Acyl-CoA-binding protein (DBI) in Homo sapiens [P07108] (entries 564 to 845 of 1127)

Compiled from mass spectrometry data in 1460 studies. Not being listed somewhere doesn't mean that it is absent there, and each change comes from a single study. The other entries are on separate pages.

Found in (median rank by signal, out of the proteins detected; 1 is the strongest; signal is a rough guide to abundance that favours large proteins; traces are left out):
- HEK293T cells (Homo sapiens with Severe acute respiratory syndrome coronavirus 2) [no. 1200 of 5200 (1 study)]
- prostate cancer organoids [no. 1400 of 7100 (1 study)]
- Burkitt lymphoma tumor [no. 1200 of 4900 (1 study)]
- epithelium overlying fibroblastic foci [no. 840 of 2500 (1 study)]
- LN-18 cells [no. 800 of 2300 (1 study)]
- pancreatic cancer cells [no. 1400 of 7000 (2 studies, 250 to 2600)]
- skull [no. 1100 of 4200 (2 studies)]
- synovial membrane [no. 1400 of 7000 (1 study)]
- EA.hy926 cells [no. 1500 of 7900 (2 studies, 590 to 2400)]
- colorectal adenoma [no. 1200 of 5200 (2 studies, 1200 to 1300)]
- cartilage chondrocytes [no. 940 of 3100 (1 study)]
- MDA-MB-468 cells [no. 1300 of 5600 (5 studies, 160 to 3000)]
- platelets [no. 990 of 3300 (6 studies, 450 to 1500)]
- UPMD2 cells [no. 960 of 3200 (1 study)]
- HT-29 cells [no. 1500 of 7100 (6 studies, 200 to 3200)]
- PANC-1 and stellate cell co-culture [no. 810 of 2200 (1 study)]
- HL-60 cells [no. 1100 of 3800 (5 studies, 660 to 1900)]
- epidermal keratinocytes [no. 880 of 2600 (2 studies, 840 to 920)]
- low-density neutrophils [no. 990 of 3200 (1 study)]
- tubulointerstitium [no. 620 of 1300 (1 study)]
- SNU-387 cells [no. 1400 of 6300 (2 studies, 420 to 2300)]
- cortical neurons [no. 810 of 2200 (1 study)]
- testis [no. 1300 of 5700 (1 study)]
- vertebra [no. 1300 of 5700 (1 study)]
- lung airway cells [no. 680 of 1500 (1 study)]
- HFFF2 cells [no. 1400 of 6700 (1 study)]
- UPMM2 cells [no. 960 of 3000 (1 study)]
- MCF7 and T47D cells [no. 1500 of 7400 (1 study)]
- HMEC-1 cells [no. 1000 of 3300 (1 study)]
- carotid atherosclerotic plaque [no. 980 of 3000 (2 studies, 640 to 1300)]
- tear fluid and conjunctival cells [no. 590 of 1100 (1 study)]
- stem cell-derived cerebral organoids [no. 1300 of 5600 (1 study)]
- cerebellum [no. 1100 of 3700 (5 studies, 180 to 1700)]
- blood platelets [no. 790 of 1900 (3 studies, 620 to 2200)]
- KCNR cells [no. 1700 of 8700 (1 study)]
- outer annulus fibrosus [no. 700 of 1500 (1 study)]
- JJN-3 cells [no. 1700 of 8400 (1 study)]
- cancer cell lines [no. 1500 of 6900 (2 studies, 800 to 2200)]
- H4 neuroglioma cells [no. 1100 of 3500 (1 study)]
- mesenchymal stem cells [no. 1400 of 6300 (3 studies, 500 to 4100)]
- SK-N-SH cells [no. 1100 of 3300 (1 study)]
- acute myeloid leukemia cells [no. 1200 of 4300 (1 study)]
- LN-229 cells [no. 600 of 1100 (1 study)]
- sperm [no. 1100 of 3300 (8 studies, middle half 310 to 1400)]
- A-498 cells [no. 1300 of 5300 (2 studies, 1000 to 1600)]
- NCI-H2030 cells [no. 1400 of 5600 (2 studies, 1200 to 1600)]
- RC-K8 cells [no. 1600 of 7800 (1 study)]
- HFF-1 cells (Homo sapiens with Human betaherpesvirus 5) [no. 1300 of 5100 (1 study)]
- mammary xenograft tumor (Homo sapiens with Mus musculus) [no. 1700 of 8100 (1 study)]
- AC16 cells (Homo sapiens with Severe acute respiratory syndrome coronavirus 2) [no. 1200 of 4400 (1 study)]
- AGS cells [no. 1400 of 5300 (3 studies, 1100 to 1400)]
- endothelial cells [no. 1200 of 4300 (1 study)]
- SNU-C5 cells (Homo sapiens with Escherichia coli) [no. 1800 of 9100 (1 study)]
- red blood cells [no. 550 of 840 (2 studies, 510 to 580)]
- iPSC-derived neurons [no. 1500 of 6800 (6 studies, 110 to 4000)]
- SaOS-2 cells [no. 1400 of 5400 (2 studies, 1100 to 1700)]
- olfactory neuroepithelial cells [no. 1000 of 2900 (1 study)]
- brain microvascular endothelial cells [no. 1300 of 4900 (5 studies, 690 to 2600)]
- NCI-H838 cells [no. 1100 of 3100 (1 study)]
- RPTEC/TERT1 cells [no. 1100 of 3300 (2 studies, 660 to 1500)]
- NCI-H1568 cells [no. 1600 of 7200 (1 study)]
- SUP-T1 cells [no. 1000 of 2700 (2 studies, 280 to 1700)]
- alveoli [no. 720 of 1400 (1 study)]
- primary hepatocytes [no. 1300 of 4900 (3 studies, 430 to 1900)]
- COR-L24 cells [no. 1800 of 8500 (1 study)]
- lung tumor [no. 1500 of 5700 (4 studies, 570 to 3800)]
- SNU-C5 cells [no. 1700 of 8000 (1 study)]
- 22Rv1 cells [no. 1400 of 5100 (8 studies, middle half 1000 to 2200)]
- UPMM3 cells [no. 1100 of 3200 (1 study)]
- ERα-CALUX cells [no. 1400 of 4700 (1 study)]
- valve interstitial cells [no. 1700 of 7600 (1 study)]
- bone marrow mesenchymal stem cells [no. 1300 of 4000 (3 studies, 820 to 3600)]
- ARPE-19 cells [no. 1600 of 6600 (2 studies, 880 to 2400)]
- gingival crevicular fluid [no. 600 of 880 (1 study)]
- HFFF-TERT fibroblasts (Homo sapiens with Human betaherpesvirus 5) [no. 1700 of 7000 (2 studies, 1300 to 2100)]
- Ewing sarcoma xenograft tumors (Homo sapiens with Mus musculus) [no. 1500 of 5600 (1 study)]
- dental plaque (microbial community with Homo sapiens) [no. 1000 of 2500 (1 study)]
- menstrual blood-derived mesenchymal stem cells [no. 720 of 1300 (1 study)]
- myotubes [no. 1000 of 2500 (1 study)]
- iPSC-derived astrocytes [no. 1700 of 6900 (3 studies, 340 to 2700)]
- glomeruli [no. 820 of 1600 (3 studies, 340 to 1100)]
- peripheral blood mononuclear cells [no. 1600 of 6100 (4 studies, 140 to 2600)]
- kidney tubular epithelial cells [no. 2000 of 9200 (1 study)]
- OE19 cells [no. 1200 of 3200 (1 study)]
- parietal cortex [no. 1300 of 3700 (1 study)]
- Ishikawa cells [no. 1300 of 3900 (1 study)]
- iPSC-derived neuronal cells [no. 1800 of 7600 (1 study)]
- dentate gyrus [no. 1400 of 4900 (1 study)]
- Mast97 cells [no. 1900 of 8700 (1 study)]
- cardiac microtissue [no. 1200 of 3300 (1 study)]
- BLM cells [no. 1800 of 7700 (1 study)]
- skull bone marrow [no. 1400 of 4300 (1 study)]
- Caki-2 cells [no. 980 of 2100 (2 studies, 470 to 1500)]
- iPSC-derived neural cells [no. 1900 of 8300 (1 study)]
- neural stem cell spheroids [no. 1100 of 2600 (1 study)]
- MAST109 cells [no. 2000 of 8700 (1 study)]
- Tig120 fibroblasts [no. 1300 of 3500 (1 study)]
- BxPC-3 cells [no. 1300 of 3400 (2 studies)]
- peripheral blood leukocytes [no. 1400 of 4100 (1 study)]
- OMM2.3 cells [no. 1200 of 3300 (1 study)]
- HAP1 cells [no. 1800 of 7100 (8 studies, middle half 1100 to 2600)]
- MEG-01 cells [no. 1900 of 7300 (2 studies, 1500 to 2300)]
- A549 cells (Homo sapiens with Influenza A virus) [no. 1800 of 7100 (4 studies, 500 to 3600)]
- A673 cells [no. 1800 of 6300 (1 study)]
- glomerulus [no. 960 of 1900 (3 studies, 960 to 1200)]
- sputum [no. 960 of 1800 (3 studies, 170 to 1300)]
- HSB-2 cells [no. 1300 of 3300 (1 study)]
- blood serum [no. 830 of 1300 (1 study)]
- luminal progenitor cells [no. 1700 of 5800 (1 study)]
- astrocytes [no. 1400 of 4000 (3 studies, 1300 to 2100)]
- LOUCY cells [no. 1400 of 3600 (1 study)]
- kidney tubules [no. 1600 of 5000 (1 study)]
- iPS cells [no. 1400 of 3800 (4 studies, 450 to 2000)]
- NB1 cells [no. 2100 of 8300 (2 studies, 290 to 4000)]
- K562 cells [no. 1800 of 6100 (18 studies, middle half 950 to 2600)]
- NCI-H23 cells [no. 1800 of 6100 (2 studies, 830 to 2800)]
- A431 cells [no. 2100 of 7900 (3 studies, 1100 to 5100)]
- neuroepithelial stem cells [no. 1300 of 3200 (1 study)]
- P12-ICHIKAWA cells [no. 1400 of 3300 (1 study)]
- SF188 cells [no. 1200 of 2800 (1 study)]
- naive pluripotent stem cells [no. 1600 of 4300 (1 study)]
- iPSC-derived cardiac cells [no. 2000 of 6800 (1 study)]
- bile [no. 1100 of 2000 (2 studies, 1000 to 1100)]
- Expi293F cells [no. 1400 of 3400 (1 study)]
- rectal cancer [no. 1500 of 4000 (1 study)]
- lymphoblastoid cells [no. 1500 of 3600 (2 studies, 1300 to 1600)]
- EGI-1 cells [no. 1900 of 5800 (1 study)]
- MEL202 R625G-DEG cells [no. 2200 of 7900 (1 study)]
- HCT-15 cells [no. 1900 of 5900 (2 studies, 120 to 3600)]
- CCRF-CEM cells [no. 1500 of 3600 (1 study)]
- hTERT RPE-1 cells [no. 2200 of 7800 (2 studies, 1300 to 3100)]
- SCaBER cells [no. 1800 of 5400 (1 study)]
- HPB-ALL cells [no. 1400 of 3200 (1 study)]
- Hep3B2.1-7 cells [no. 2000 of 6600 (1 study)]
- CHME3 cells [no. 1500 of 3800 (1 study)]
- cultured breast cell line [no. 2100 of 6900 (1 study)]
- ALL-SIL cells [no. 1400 of 3300 (1 study)]
- thrombus [no. 1200 of 2300 (1 study)]
- HPAC cells [no. 1200 of 2400 (3 studies, 420 to 1300)]
- CFPAC-1 cells [no. 1200 of 2300 (1 study)]
- cholangiocytes [no. 2200 of 7500 (1 study)]
- blood neutrophils [no. 1600 of 3900 (8 studies, middle half 1300 to 1900)]
- metastatic pancreatic ductal adenocarcinoma tumor [no. 2100 of 7000 (1 study)]
- MOLT-16 cells [no. 1500 of 3400 (1 study)]
- adrenal gland [no. 2200 of 6900 (2 studies, 2000 to 2300)]
- SW620 cells [no. 1900 of 5000 (6 studies, 450 to 4200)]
- NCI-H1975 cells [no. 2000 of 5500 (2 studies, 1500 to 2500)]
- PEER cells [no. 1600 of 3400 (1 study)]
- MCF7-TR cells [no. 1500 of 3100 (1 study)]
- SW480 cells [no. 2300 of 6700 (8 studies, middle half 890 to 3600)]
- N/TERT-1 keratinocytes [no. 2300 of 6900 (1 study)]
- iPSC-derived midbrain progenitor cells [no. 2300 of 6700 (1 study)]
- UT-7 cells [no. 2100 of 5900 (1 study)]
- oocytes [no. 1200 of 1900 (1 study)]
- H292 cells [no. 1100 of 1700 (1 study)]
- gastric tumor tissue immune cells [no. 1100 of 1600 (1 study)]
- brainstem organoids [no. 1600 of 3000 (1 study)]
- liver sinusoidal endothelial cells [no. 2300 of 6800 (1 study)]
- appendix [no. 1300 of 2000 (1 study)]
- 1BR3-hTERT cells [no. 2400 of 7400 (1 study)]
- B-ALL cells [no. 1200 of 1800 (1 study)]
- placenta [no. 1400 of 2500 (1 study)]
- neural stem cells [no. 2600 of 8400 (2 studies, 500 to 4800)]
- astrocytes (Homo sapiens with Severe acute respiratory syndrome coronavirus 2) [no. 2200 of 5600 (1 study)]
- NUGC cells [no. 1400 of 2200 (1 study)]
- renal proximal tubular epithelial cells (Homo sapiens with BK polyomavirus) [no. 2600 of 7500 (1 study)]
- renal proximal tubular epithelial cells [no. 2600 of 7500 (1 study)]
- MO3.13 cells [no. 1500 of 2600 (2 studies, 1300 to 1700)]
- glioma stem cells [no. 2500 of 7000 (3 studies, 37 to 3000)]
- tumor [no. 2400 of 6200 (1 study)]
- ABC-1 cells [no. 1700 of 3300 (1 study)]
- intermediate monocytes [no. 1900 of 4100 (1 study)]
- ReN-derived astrocytes [no. 1500 of 2300 (1 study)]
- embryoid bodies [no. 2600 of 7200 (1 study)]
- SQ20B cells [no. 1700 of 3200 (1 study)]
- HBEC3-KT cells [no. 2100 of 4600 (1 study)]
- DU145 cells [no. 2400 of 6200 (2 studies, 1100 to 3700)]
- CD34+ bone marrow cells [no. 2000 of 4100 (1 study)]
- myospheres [no. 1500 of 2500 (1 study)]
- OECM-1 cells [no. 2500 of 6700 (1 study)]
- MelJuSo cells [no. 2200 of 5000 (2 studies, 1800 to 2600)]
- LS174T cells [no. 2200 of 4700 (2 studies, 1100 to 3200)]
- NCH82 cells [no. 1600 of 2600 (1 study)]
- KBM-7 cells [no. 2700 of 7500 (1 study)]
- LX-2 cells [no. 2700 of 7300 (2 studies, 300 to 5100)]
- ovarian carcinoma [no. 2100 of 4400 (1 study)]
- peripheral blood AML blasts [no. 2400 of 5500 (1 study)]
- dermal lymphatic endothelial cells [no. 2200 of 4600 (1 study)]
- monocytes (Homo sapiens with Zika virus) [no. 1700 of 2800 (1 study)]
- epithelial cells [no. 1700 of 2900 (1 study)]
- HSC-6 cells [no. 1900 of 3200 (1 study)]
- TT cells [no. 3000 of 8100 (1 study)]
- DAOY cells [no. 2600 of 5900 (2 studies, 2400 to 2900)]
- BE(2)-C cells [no. 2500 of 5400 (2 studies, 680 to 4400)]
- mammary epithelial and breast cancer cell lines [no. 2300 of 4300 (1 study)]
- Patu-T cells [no. 1800 of 2800 (1 study)]
- ventricular zone [no. 1800 of 2600 (1 study)]
- SK-MEL-147 cells [no. 3200 of 8000 (1 study)]
- ChiPS4 cells [no. 2200 of 3900 (1 study)]
- Huh7 cells (Homo sapiens with MERS coronavirus) [no. 3000 of 6900 (1 study)]
- peripheral blood leukemia cells [no. 2700 of 5600 (3 studies, 1300 to 2800)]
- H4 cells [no. 2600 of 5100 (1 study)]
- A549-hACE2 cells [no. 3000 of 6700 (1 study)]
- placenta barrier model [no. 3100 of 7000 (1 study)]
- AML blasts [no. 2800 of 5800 (2 studies, 2500 to 3000)]
- SU.86.86 cells [no. 3300 of 7900 (1 study)]
- KM12C cells [no. 3000 of 6800 (1 study)]
- hepatic stellate cells [no. 3000 of 6400 (1 study)]
- astrocytes (Homo sapiens with Human immunodeficiency virus 1 with Severe acute respiratory syndrome coronavirus 2) [no. 2800 of 5600 (1 study)]
- fibroblasts (Homo sapiens with Human betaherpesvirus 5) [no. 3100 of 6900 (1 study)]
- urothelial cells (Homo sapiens with BK polyomavirus) [no. 3300 of 7500 (1 study)]
- craniopharyngioma [no. 2300 of 3600 (1 study)]
- skin organoid epidermis [no. 3300 of 7100 (1 study)]
- differentiated neurons [no. 2200 of 3200 (1 study)]
- urothelial cells [no. 3400 of 7500 (1 study)]
- ACHN cells [no. 2300 of 3400 (1 study)]
- SNU-423 cells [no. 3200 of 6600 (1 study)]
- pelvis bone marrow [no. 3000 of 5500 (1 study)]
- KM12SM cells [no. 3300 of 6700 (1 study)]
- KYSE-270 cells [no. 3700 of 8300 (1 study)]
- pleura [no. 3000 of 5500 (1 study)]
- osteoblasts [no. 3600 of 7100 (1 study)]
- A549-hACE2 cells (Homo sapiens with Severe acute respiratory syndrome coronavirus 2) [no. 3500 of 6700 (1 study)]
- KM12 cells [no. 3200 of 5500 (2 studies, 2100 to 4300)]
- SK-N-BE(2)-C cells [no. 3000 of 4700 (1 study)]
- T-REx-293 cells [no. 3700 of 7100 (2 studies, 3400 to 4000)]
- vertebra bone marrow [no. 3400 of 5400 (1 study)]
- anterior lens capsule [no. 3400 of 5500 (1 study)]
- CD34+ hematopoietic stem/progenitor cells [no. 3900 of 7000 (1 study)]
- osteosarcoma cells [no. 4000 of 7100 (1 study)]
- bladder cancer cell lines [no. 3300 of 4900 (1 study)]
- K029A cells [no. 3900 of 6600 (1 study)]
- trophectoderm-like cells [no. 4700 of 8600 (1 study)]
- MDA-MB-231-LM2 cells [no. 3900 of 5600 (1 study)]
- thoracic aorta [no. 4400 of 6800 (1 study)]
- giant cell tumor of bone cells [no. 4600 of 7000 (1 study)]
- proximal tubular epithelial cells [no. 4400 of 6400 (1 study)]

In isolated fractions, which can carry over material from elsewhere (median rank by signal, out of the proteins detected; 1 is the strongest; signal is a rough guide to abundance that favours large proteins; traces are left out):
- hippocampus, lysis buffer extract [no. 55 of 4300 (1 study)]
- liver, S9 fraction [no. 26 of 850 (1 study)]
- stomach, ultrafiltrate below 10 kDa [no. 42 of 1700 (1 study)]
- MHCC97L cells, culture medium [no. 35 of 1100 (1 study)]
- retina, lysis buffer extract [no. 78 of 4400 (1 study)]
- HepaRG cells, culture medium [no. 33 of 640 (1 study)]
- LS1034 cells, culture medium [no. 120 of 5700 (1 study)]
- seminal plasma, extracellular vesicles [no. 79 of 2200 (1 study)]
- monocyte-derived macrophages, culture medium [no. 57 of 930 (1 study)]
- frontal cortex, aggregate-depleted supernatant [no. 77 of 1500 (1 study)]
- myotubes, culture medium [no. 110 of 2500 (1 study)]
- THP-1 macrophages, culture medium [no. 75 of 970 (3 studies, 54 to 95)]
- pancreatic ductal adenocarcinoma cells, secretome [no. 150 of 3100 (1 study)]
- MIA PaCa-2 cells, soluble fraction [no. 120 of 2000 (1 study)]
- retina, RIPA buffer extract [no. 190 of 4600 (1 study)]
- MDA-MB-231 cells, membranes [no. 200 of 4300 (1 study)]
- PANC-1 cells, culture medium [no. 170 of 2800 (1 study)]
- frontal cortex, high-speed pellet [no. 100 of 1100 (1 study)]
- tumoroids, culture medium [no. 87 of 760 (1 study)]
- MCF-7 cells, culture medium [no. 78 of 580 (1 study)]
- frontal cortex, sarkosyl-insoluble fraction [no. 120 of 1400 (2 studies, 84 to 160)]
- hippocampus, RIPA buffer extract [no. 250 of 4200 (1 study)]
- liver, RIPA-soluble fraction [no. 180 of 2200 (1 study)]
- MIA PaCa-2 cells, culture medium [no. 210 of 2600 (2 studies, 180 to 230)]
- blood, depleted of abundant proteins [no. 130 of 1100 (1 study)]
- stomach, ultrafiltrate fraction (<10 kDa) [no. 84 of 410 (1 study)]
- Caco-2 cells, culture medium [no. 190 of 2100 (2 studies, 60 to 320)]
- bone marrow mesenchymal stromal cells, culture medium [no. 190 of 1900 (1 study)]
- HD-MB03 cells, nucleus [no. 210 of 2200 (1 study)]
- HaCaT cells, culture medium [no. 150 of 980 (2 studies, 110 to 180)]
- primary hepatocytes, culture medium [no. 140 of 870 (1 study)]
- brain microvascular endothelial cells, culture medium [no. 190 of 1700 (1 study)]
- substantia nigra, neuromelanin granules [no. 210 of 1800 (1 study)]
- leukocyte- and platelet-rich fibrin, culture medium [no. 150 of 900 (1 study)]
- dental pulp stem cells, culture medium [no. 240 of 2300 (1 study)]
- lung cancer cell lines, culture medium [no. 320 of 4100 (1 study)]
- IMR-90 cells, soluble fraction [no. 420 of 7100 (1 study)]
- colorectal cancer cell lines, culture medium [no. 320 of 4100 (1 study)]
- brain, sarkosyl-insoluble fraction [no. 250 of 2500 (1 study)]
- stem cells from human exfoliated deciduous teeth, culture medium [no. 240 of 2100 (1 study)]
- SW480 cells, culture medium [no. 320 of 3700 (2 studies, 62 to 580)]
- iPSC-derived motor neurons, synaptosomes [no. 310 of 3300 (1 study)]
- brain, total lysate [no. 180 of 1100 (1 study)]
- pancreatic cancer cell lines, culture medium [no. 300 of 2900 (2 studies, 250 to 350)]
- U937 cells, culture medium [no. 260 of 2100 (1 study)]